== Metabolite changes in Corydalis yanhusuo son bulbs between expansion and maturity (negative ion mode) ==

Son bulbs of Corydalis yanhusuo grow from axillary buds on horizontal rhizomes. Larger ones are used as medicine, and smaller ones are kept as planting stock. Son bulbs were collected from field plants during expansion (April 6) and at maturity (April 26) and profiled by widely targeted LC-MS/MS in negative ion mode. The maturity samples are compared with the expansion samples.

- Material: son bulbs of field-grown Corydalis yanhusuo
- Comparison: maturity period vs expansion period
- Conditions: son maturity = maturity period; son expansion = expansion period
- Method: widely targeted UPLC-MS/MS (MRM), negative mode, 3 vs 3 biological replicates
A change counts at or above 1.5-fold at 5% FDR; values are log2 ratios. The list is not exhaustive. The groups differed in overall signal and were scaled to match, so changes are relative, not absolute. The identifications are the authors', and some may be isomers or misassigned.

Of 256 compounds tested, 53 were higher and 71 lower in “son maturity” than in “son expansion”.

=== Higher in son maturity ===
- 2-Hydroxy-4-methylpentanoic acid (tentative) [+11.9, 3/3 agree]
- Glutathione [+6.2, 3/3 agree]
- dCMP [+2.8, 3/3 agree]
- Anthranilate-1-O-sophoroside [+2.8, 3/3 agree]
- 2-Hydroxyhexadecanoic acid [+2.7, 3/3 agree]
- 5'-Methoxyisolariciresinol 9-O-glucoside [+2.7, 3/3 agree]
- 9-Oxononanoic acid [+2.5, 3/3 agree]
- Chlorogenic acid (tentative) [+2.4, 3/3 agree]
- Sorbitol [+2.1, 3/3 agree]
- Hexadecanedioic acid [+2.0, 3/3 agree]
- Trehalose (tentative) [+1.9, 3/3 agree]
- Epigallocatechin gallate (tentative) [+1.9, 3/3 agree]
- Galactitol (tentative) [+1.8, 3/3 agree]
- Kaempferol 3-O-glucuronide (tentative) [+1.7, 3/3 agree]
- Isomaltulose (tentative) [+1.7, 3/3 agree]
- Mannitol (tentative) [+1.6, 3/3 agree]
- N-Acetylasparagine [+1.6, 3/3 agree]
- Maltose (tentative) [+1.6, 3/3 agree]
- Xylitol [+1.6, 3/3 agree]
- Ayapin [+1.6, 3/3 agree]
- Azelaic acid [+1.6, 3/3 agree]
- Arbutin [+1.6, 3/3 agree]
- Eucommiol [+1.5, 3/3 agree]
- Ethylmalonic acid [+1.5, 3/3 agree]
- Arabinose [+1.4, 3/3 agree]
- Gallocatechin 3-O-gallate (tentative) [+1.4, 3/3 agree]
- Lactobiose (tentative) [+1.4, 3/3 agree]
- Sinapaldehyde [+1.4, 3/3 agree]
- 8-Hydroxyguanosine [+1.3, 3/3 agree]
- Galactinol [+1.3, 3/3 agree]
- p-Coumaroylmalic acid [+1.3, 3/3 agree]
- N-Acetylglutamic acid [+1.3, 3/3 agree]
- Melibiose [+1.2, 3/3 agree]
- 9,10-EpOME [+1.2, 3/3 agree]
- Citric acid (tentative) [+1.2, 3/3 agree]
- Galactaric acid (tentative) [+1.2, 3/3 agree]
- Threonic acid [+1.2, 3/3 agree]
- Glucaric acid (tentative) [+1.2, 3/3 agree]
- Sedoheptulose [+1.1, 3/3 agree]
- Tryptophan [+1.1, 3/3 agree]
- Isocitric acid (tentative) [+1.1, 3/3 agree]
- Glutaric acid (tentative) [+1.1, 3/3 agree]
- Sucrose (tentative) [+1.0, 3/3 agree]
- Quinic acid [+1.0, 3/3 agree]
- Suberic acid [+1.0, 3/3 agree]
- 12,13-EpOME [+1.0, 3/3 agree]
- Gingerglycolipid B [+0.9, 3/3 agree]
- Pimaric acid [+0.9, 3/3 agree]
- Itaconic acid [+0.9, 3/3 agree]
- 13-HODE [+0.9, 3/3 agree]
- 9-HODE [+0.8, 3/3 agree]
- 2-Methylglutaric acid (tentative) [+0.8, 3/3 agree]
- Xylonic acid [+0.8, 3/3 agree]

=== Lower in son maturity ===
- Quercetin 3-O-robinobioside (tentative) [-12.6, 3/3 agree]
- 2-Hydroxyisocaproic acid (tentative) [-12.3, 3/3 agree]
- Vanilloylcaffeoyltartaric acid [-11.8, 3/3 agree]
- Jasmonoyl-isoleucine [-6.5, 3/3 agree]
- Melezitose O-rhamnoside [-5.1, 3/3 agree]
- 2,2-Dimethylsuccinic acid [-4.3, 3/3 agree]
- Rutin (tentative) [-4.2, 3/3 agree]
- N-(4-O-Glucosyl-E-feruloyl)tyramine [-3.8, 3/3 agree]
- N-Acetylglutamine [-3.2, 3/3 agree]
- Pantetheine [-3.0, 3/3 agree]
- 4'-Hydroxyacetophenone (tentative) [-2.9, 3/3 agree]
- Phenylacetic acid (tentative) [-2.9, 3/3 agree]
- Picolinic acid [-2.6, 3/3 agree]
- 1-O-Caffeoylglucose (tentative) [-2.4, 3/3 agree]
- Salidroside [-2.4, 3/3 agree]
- Melezitose [-2.3, 3/3 agree]
- 6-O-Caffeoylglucose (tentative) [-2.3, 3/3 agree]
- Salicylic acid [-2.1, 3/3 agree]
- cGMP [-2.0, 3/3 agree]
- Cyclic AMP [-2.0, 3/3 agree]
- Ferulic acid [-1.9, 3/3 agree]
- N-Feruloyloctopamine [-1.9, 3/3 agree]
- 1-O-Feruloylglucose [-1.8, 3/3 agree]
- Glycerophosphoinositol [-1.8, 3/3 agree]
- 3,4-Dimethoxycinnamic acid [-1.7, 3/3 agree]
- 3-Hydroxybenzoic acid [-1.7, 3/3 agree]
- Trehalose 6-phosphate [-1.7, 3/3 agree]
- Di-O-glucosylquinic acid [-1.7, 3/3 agree]
- Ricinoleic acid [-1.7, 3/3 agree]
- Pinitol [-1.6, 3/3 agree]
- Phosphoethanolamine [-1.6, 3/3 agree]
- Rotundic acid (tentative) [-1.4, 3/3 agree]
- 2alpha,3alpha,19alpha,23-Tetrahydroxy-12-ursen-28-oic acid [-1.4, 3/3 agree]
- Tachioside [-1.4, 3/3 agree]
- UDP [-1.4, 3/3 agree]
- UDP-xylose [-1.4, 3/3 agree]
- 2-Oxoglutaric acid [-1.4, 3/3 agree]
- 2alpha,3alpha,23-Trihydroxyolean-12-en-28-oic acid [-1.3, 3/3 agree]
- Syringaldehyde [-1.3, 3/3 agree]
- NADP+ [-1.3, 3/3 agree]
- 1-Eicosanol [-1.3, 3/3 agree]
- Salicylic acid 2-O-glucoside (tentative) [-1.2, 3/3 agree]
- N-Acetylmethionine [-1.2, 3/3 agree]
- 2-Acetyl-2-hydroxybutanoic acid [-1.2, 3/3 agree]
- 2alpha,3alpha-Dihydroxyursolic acid (tentative) [-1.1, 3/3 agree]
- Ribulose 5-phosphate [-1.1, 3/3 agree]
- p-Coumaric acid 4-O-glucoside (tentative) [-1.1, 3/3 agree]
- Ribose [-1.1, 3/3 agree]
- Abscisic acid [-1.1, 3/3 agree]
- N-Acetylaspartic acid [-1.0, 3/3 agree]
- Adipic acid (tentative) [-0.9, 3/3 agree]
- 2-Deoxyribose 5-phosphate (tentative) [-0.9, 3/3 agree]
- Arabinono-1,4-lactone [-0.9, 3/3 agree]
- Fumaric acid [-0.9, 3/3 agree]
- Crepenynic acid [-0.9, 3/3 agree]
- Glucosamine 1-phosphate [-0.9, 3/3 agree]
- UMP [-0.9, 3/3 agree]
- alpha-Linolenic acid [-0.8, 3/3 agree]
- Pomolic acid (tentative) [-0.8, 3/3 agree]
- 2-Deoxyribose 1-phosphate (tentative) [-0.8, 3/3 agree]
- FA 17:1 [-0.7, 3/3 agree]
- Fructose (tentative) [-0.7, 3/3 agree]
- Gingerglycolipid A [-0.7, 3/3 agree]
- 3-Ureidopropionic acid [-0.7, 3/3 agree]
- Vanillin [-0.7, 3/3 agree]
- 2-(3,4-Dihydroxyphenyl)ethanediol 1-O-glucoside (tentative) [-0.7, 3/3 agree]
- 3-Hydroxyisovaleric acid [-0.7, 3/3 agree]
- Benzyl primeveroside (tentative) [-0.6, 3/3 agree]
- 3-Hydroxy-3-methylglutaric acid [-0.6, 3/3 agree]
- Glucose (tentative) [-0.6, 3/3 agree]
- gamma-Linolenic acid [-0.6, 3/3 agree]

Mature son bulbs hold more sugar alcohols and sugars, including sorbitol, mannitol, galactitol, xylitol, trehalose, maltose and arabinose, as well as more citric and isocitric acid. Several phenylpropanoid conjugates decline, including caffeoyl- and feruloyl-glucosides, as do ferulic acid and salidroside. Jasmonoyl-isoleucine, the active form of the jasmonate hormone, drops sharply, and cyclic AMP and cyclic GMP also fall.